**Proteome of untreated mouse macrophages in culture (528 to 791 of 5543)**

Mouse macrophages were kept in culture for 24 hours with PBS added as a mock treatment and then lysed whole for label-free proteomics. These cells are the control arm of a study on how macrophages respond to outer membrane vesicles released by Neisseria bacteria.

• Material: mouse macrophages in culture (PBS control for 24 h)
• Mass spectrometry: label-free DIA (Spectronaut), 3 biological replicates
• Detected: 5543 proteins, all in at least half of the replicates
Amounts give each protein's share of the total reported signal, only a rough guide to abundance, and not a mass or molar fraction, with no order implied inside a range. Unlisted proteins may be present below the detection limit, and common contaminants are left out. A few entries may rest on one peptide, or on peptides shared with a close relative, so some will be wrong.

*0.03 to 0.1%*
Symbol,Protein name
Aars1,"Alanine--tRNA ligase, cytoplasmic"
Ak2,"Adenylate kinase 2, mitochondrial"
Aldoc,Fructose-bisphosphate aldolase C
Anxa7,Annexin A7
Dtnbp1,Dysbindin
Ebp,"3-beta-hydroxysteroid-Delta(8),Delta(7)-isomerase"
Fcer1g,High affinity immunoglobulin epsilon receptor subunit gamma
Gba1,Lysosomal acid glucosylceramidase
Gla,Alpha-galactosidase A
Gnb1,Guanine nucleotide-binding protein G(I)/G(S)/G(T) subunit beta-1
Hm13,Signal peptide peptidase
Mocs3,Adenylyltransferase and sulfurtransferase MOCS3
Mtdh,Protein LYRIC
Nars1,"Asparagine--tRNA ligase, cytoplasmic"
Oat,"Ornithine aminotransferase, mitochondrial"
Pacs2,Phosphofurin acidic cluster sorting protein 2
Pck2,"Phosphoenolpyruvate carboxykinase [GTP], mitochondrial"
Ptma,Prothymosin alpha
Rab32,Ras-related protein Rab-32
Rpl8,Large ribosomal subunit protein uL2
Rps17,Small ribosomal subunit protein eS17
Sdha,"Succinate dehydrogenase [ubiquinone] flavoprotein subunit, mitochondrial"
Septin2,Septin-2
Serbp1,SERPINE1 mRNA-binding protein 1
Snrpe,Small nuclear ribonucleoprotein E
Soat1,Sterol O-acyltransferase 1
Stom,Stomatin
Surf4,Surfeit locus protein 4
Txnrd1,"Thioredoxin reductase 1, cytoplasmic"

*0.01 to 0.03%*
Symbol,Protein
Acaa1a,"3-ketoacyl-CoA thiolase A, peroxisomal"
Acadl,"Long-chain specific acyl-CoA dehydrogenase, mitochondrial"
Acadm,"Medium-chain specific acyl-CoA dehydrogenase, mitochondrial"
Acat1,"Acetyl-CoA acetyltransferase, mitochondrial"
Acot9,"Acyl-coenzyme A thioesterase 9, mitochondrial"
Acp1,Low molecular weight phosphotyrosine protein phosphatase
Adh5,Alcohol dehydrogenase class-3
Adss2,Adenylosuccinate synthetase isozyme 2
Akt1,RAC-alpha serine/threonine-protein kinase
Aldh1b1,"Aldehyde dehydrogenase X, mitochondrial"
Aldh9a1,4-trimethylaminobutyraldehyde dehydrogenase
Anp32b,Acidic leucine-rich nuclear phosphoprotein 32 family member B
Anp32e,Acidic leucine-rich nuclear phosphoprotein 32 family member E
Anxa11,Annexin A11
Ap2a2,AP-2 complex subunit alpha-2
Ap2b1,AP-2 complex subunit beta
Ap2m1,AP-2 complex subunit mu
Apobr,Apolipoprotein B receptor
Arhgef1,Rho guanine nucleotide exchange factor 1
Arl8b,ADP-ribosylation factor-like protein 8B
Asph,Aspartyl/asparaginyl beta-hydroxylase
Atp5f1d,"ATP synthase F(1) complex subunit delta, mitochondrial"
Atp5pb,"ATP synthase peripheral stalk subunit b, mitochondrial"
Atp6v0c,V-type proton ATPase 16 kDa proteolipid subunit c
Basp1,Brain acid soluble protein 1
Bin1,Myc box-dependent-interacting protein 1
Blmh,Bleomycin hydrolase
Cab39,Calcium-binding protein 39
Calu,Calumenin
Cand1,Cullin-associated NEDD8-dissociated protein 1
Cct4,T-complex protein 1 subunit delta
Cct6a,T-complex protein 1 subunit zeta
Cct7,T-complex protein 1 subunit eta
Cd36,Platelet glycoprotein 4
Cdc37,Hsp90 co-chaperone Cdc37
Cdk2,Cyclin-dependent kinase 2
Ckap4,Cytoskeleton-associated protein 4
Clic4,Chloride intracellular channel protein 4
Cnbp,CCHC-type zinc finger nucleic acid binding protein
Colgalt1,Procollagen galactosyltransferase 1
Copa,Coatomer subunit alpha
Copb2,Coatomer subunit beta'
Cox6c,Cytochrome c oxidase subunit 6C
Cpne3,Copine-3
Crip1,Cysteine-rich protein 1
Cutc,Copper homeostasis protein cutC homolog
Cybb,NADPH oxidase 2
Cyfip1,Cytoplasmic FMR1-interacting protein 1
Cyfip2,Cytoplasmic FMR1-interacting protein 2
Dapk1,Death-associated protein kinase 1
Dars1,"Aspartate--tRNA ligase, cytoplasmic"
Dbi,Acyl-CoA-binding protein
Ddx21,Nucleolar RNA helicase 2
Ddx39a,ATP-dependent RNA helicase DDX39A
Dek,Protein DEK
Dhx15,ATP-dependent RNA helicase DHX15
Dlat,"Dihydrolipoyllysine-residue acetyltransferase component of pyruvate dehydrogenase complex, mitochondrial"
Dnm2,Dynamin-2
Dpy30,Protein dpy-30 homolog
Ehd1,EH domain-containing protein 1
Eif2s1,Eukaryotic translation initiation factor 2 subunit 1
Eif2s2,Eukaryotic translation initiation factor 2 subunit 2
Eif3a,Eukaryotic translation initiation factor 3 subunit A
Eif3b,Eukaryotic translation initiation factor 3 subunit B
Eif3e,Eukaryotic translation initiation factor 3 subunit E
Eif3f,Eukaryotic translation initiation factor 3 subunit F
Eif3h,Eukaryotic translation initiation factor 3 subunit H
Eif3k,Eukaryotic translation initiation factor 3 subunit K
Eif4a3,Eukaryotic initiation factor 4A-III
Elmo2,Engulfment and cell motility protein 2
Elob,Elongin-B
Eml2,Echinoderm microtubule-associated protein-like 2
Epb41l2,Band 4.1-like protein 2
Eprs1,Bifunctional glutamate/proline--tRNA ligase
Erh,Enhancer of rudimentary homolog
Etfa,"Electron transfer flavoprotein subunit alpha, mitochondrial"
Etfb,Electron transfer flavoprotein subunit beta
Fen1,Flap endonuclease 1
Fh,"Fumarate hydratase, mitochondrial"
Fkbp1a,Peptidyl-prolyl cis-trans isomerase FKBP1A
Flii,Protein flightless-1 homolog
Get3,ATPase GET3
Glg1,Golgi apparatus protein 1
Glmp,Glycosylated lysosomal membrane protein
Glrx,Glutaredoxin-1
Glrx3,Glutaredoxin-3
Gmfb,Glia maturation factor beta
Gna13,Guanine nucleotide-binding protein subunit alpha-13
Gnas,Guanine nucleotide-binding protein G(s) subunit alpha isoforms short
Grb2,Growth factor receptor-bound protein 2
Grpel1,"GrpE protein homolog 1, mitochondrial"
Gspt1,Eukaryotic peptide chain release factor GTP-binding subunit ERF3A
Gsto1,Glutathione S-transferase omega-1
Gstz1,Maleylacetoacetate isomerase
Gyg1,Glycogenin-1
Hadh,"Hydroxyacyl-coenzyme A dehydrogenase, mitochondrial"
Hk1,Hexokinase-1
Hk2,Hexokinase-2
Hmgb1,High mobility group protein B1
Hmgb2,High mobility group protein B2
Hmgcl,"Hydroxymethylglutaryl-CoA lyase, mitochondrial"
Hmox2,Heme oxygenase 2
Hnrnpdl,Heterogeneous nuclear ribonucleoprotein D-like
Hnrnph2,Heterogeneous nuclear ribonucleoprotein H2
Hnrnpul2,Heterogeneous nuclear ribonucleoprotein U-like protein 2
Hpcal1,Hippocalcin-like protein 1
Hsd17b4,Peroxisomal multifunctional enzyme type 2
Iars1,"Isoleucine--tRNA ligase, cytoplasmic"
Idi1,Isopentenyl-diphosphate Delta-isomerase 1
Ilk,Scaffold protein ILK
Iqgap2,Ras GTPase-activating-like protein IQGAP2
Itga5,Integrin alpha-5
Itgav,Integrin alpha-V
Itgb1,Integrin beta-1
Lamtor5,Ragulator complex protein LAMTOR5
Lnpep,Leucyl-cystinyl aminopeptidase
Lrpprc,"Leucine-rich PPR motif-containing protein, mitochondrial"
Lrrfip1,Leucine-rich repeat flightless-interacting protein 1
M6pr,Cation-dependent mannose-6-phosphate receptor
Matr3,Matrin-3
Mcm5,DNA replication licensing factor MCM5
Mcm7,DNA replication licensing factor MCM7
Myh11,Myosin-11
Myh14,Myosin-14
Myo1c,Unconventional myosin-Ic
Nampt,Nicotinamide phosphoribosyltransferase
Nans,N-acetylneuraminate-9-phosphate synthase
Nap1l1,Nucleosome assembly protein 1-like 1
Nap1l4,Nucleosome assembly protein 1-like 4
Ndufb10,NADH dehydrogenase [ubiquinone] 1 beta subcomplex subunit 10
Nenf,Neudesin
Nherf1,Na(+)/H(+) exchange regulatory cofactor NHE-RF1
Nono,Non-POU domain-containing octamer-binding protein
Npm3,Nucleoplasmin-3
Nucb1,Nucleobindin-1
Nucb2,Nucleobindin-2
Nudt21,Cleavage and polyadenylation specificity factor subunit 5
Nup85,Nuclear pore complex protein Nup85
Ogdh,2-oxoglutarate dehydrogenase complex component E1
Pabpn1,Polyadenylate-binding protein 2
Pacsin2,Protein kinase C and casein kinase substrate in neurons protein 2
Paics,Bifunctional phosphoribosylaminoimidazole carboxylase/phosphoribosylaminoimidazole succinocarboxamide synthetase
Pak2,Serine/threonine-protein kinase PAK 2
Park7,Parkinson disease protein 7 homolog
Pdcd6,Programmed cell death protein 6
Pdcd6ip,Programmed cell death 6-interacting protein
Pdhb,"Pyruvate dehydrogenase E1 component subunit beta, mitochondrial"
Pepd,Xaa-Pro dipeptidase
Pfkfb1,"6-phosphofructo-2-kinase/fructose-2,6-bisphosphatase 1"
Pgls,6-phosphogluconolactonase
Pgrmc2,Membrane-associated progesterone receptor component 2
Pitpna,Phosphatidylinositol transfer protein alpha isoform
Pla2g15,Lysosomal phospholipase A and acyltransferase
Ppp1cc,Serine/threonine-protein phosphatase PP1-gamma catalytic subunit
Prep,Prolyl endopeptidase
Prpf8,Pre-mRNA-processing-splicing factor 8
Psma4,Proteasome subunit alpha type-4
Psma6,Proteasome subunit alpha type-6
Psmb3,Proteasome subunit beta type-3
Psmc1,26S proteasome regulatory subunit 4
Psmc2,26S proteasome regulatory subunit 7
Psmc5,26S proteasome regulatory subunit 8
Psmc6,26S proteasome regulatory subunit 10B
Psmd11,26S proteasome non-ATPase regulatory subunit 11
Psmd13,26S proteasome non-ATPase regulatory subunit 13
Psme2,Proteasome activator complex subunit 2
Ptpa,Serine/threonine-protein phosphatase 2A activator
Pycard,Apoptosis-associated speck-like protein containing a CARD
Qki,KH domain-containing RNA-binding protein QKI
Rab18,Ras-related protein Rab-18
Rab22a,Ras-related protein Rab-22A
Rab31,Ras-related protein Rab-31
Raly,RNA-binding protein Raly
Rars1,"Arginine--tRNA ligase, cytoplasmic"
Rbm12b2,RNA-binding protein 12B-B
Rnpep,Aminopeptidase B
Rpl10,Large ribosomal subunit protein uL16
Rpl34,Large ribosomal subunit protein eL34
Rps14,Small ribosomal subunit protein uS11
Rps26,Small ribosomal subunit protein eS26
Rps29,Small ribosomal subunit protein uS14
Rsu1,Ras suppressor protein 1
RTRAF,"RNA transcription, translation and transport factor protein"
S100a11,Protein S100-A11
Samhd1,Deoxynucleoside triphosphate triphosphohydrolase SAMHD1
Sap18,Histone deacetylase complex subunit SAP18
Scamp3,Secretory carrier-associated membrane protein 3
Scarb2,Lysosome membrane protein 2
Sdf2l1,Stromal cell-derived factor 2-like protein 1
Sdhb,"Succinate dehydrogenase [ubiquinone] iron-sulfur subunit, mitochondrial"
Septin7,Septin-7
Sf3b1,Splicing factor 3B subunit 1
Sf3b3,Splicing factor 3B subunit 3
Sfxn3,Sideroflexin-3
Skp1,S-phase kinase-associated protein 1
Slc25a13,"Electrogenic aspartate/glutamate antiporter SLC25A13, mitochondrial"
Snrnp200,U5 small nuclear ribonucleoprotein 200 kDa helicase
Snrnp70,U1 small nuclear ribonucleoprotein 70 kDa
Snrpa1,U2 small nuclear ribonucleoprotein A'
Snrpd2,Small nuclear ribonucleoprotein Sm D2
Snrpd3,Small nuclear ribonucleoprotein Sm D3
Snrpg,Small nuclear ribonucleoprotein G
Snx1,Sorting nexin-1
Snx12,Sorting nexin-12
Sptan1,"Spectrin alpha chain, non-erythrocytic 1"
Srsf10,Serine/arginine-rich splicing factor 10
Srsf2,Serine/arginine-rich splicing factor 2
Srsf4,Serine/arginine-rich splicing factor 4
Ssr4,Translocon-associated protein subunit delta
Ssrp1,FACT complex subunit SSRP1
St13,Hsc70-interacting protein
Stat1,Signal transducer and activator of transcription 1
Sub1,Activated RNA polymerase II transcriptional coactivator p15
Tapbp,Tapasin
Tecr,Very-long-chain enoyl-CoA reductase
Tm9sf2,Transmembrane 9 superfamily member 2
Tm9sf3,Transmembrane 9 superfamily member 3
Tmed2,Transmembrane emp24 domain-containing protein 2
Tubb6,Tubulin beta-6 chain
Tufm,"Elongation factor Tu, mitochondrial"
Txndc12,Thioredoxin domain-containing protein 12
Ube2m,NEDD8-conjugating enzyme Ubc12
Ube2v2,Ubiquitin-conjugating enzyme E2 variant 2
Uchl5,Ubiquitin carboxyl-terminal hydrolase isozyme L5
Uggt1,UDP-glucose:glycoprotein glucosyltransferase 1
Uqcrc1,"Cytochrome b-c1 complex subunit 1, mitochondrial"
Uqcrc2,"Cytochrome b-c1 complex subunit 2, mitochondrial"
Uqcrfs1,"Cytochrome b-c1 complex subunit Rieske, mitochondrial"
Uso1,General vesicular transport factor p115
Vars1,Valine--tRNA ligase
Vma21,Vacuolar ATPase assembly integral membrane protein Vma21
Vps26a,Vacuolar protein sorting-associated protein 26A
Vps4b,Vacuolar protein sorting-associated protein 4B
Wasf2,Actin-binding protein WASF2
Ywhaq,14-3-3 protein theta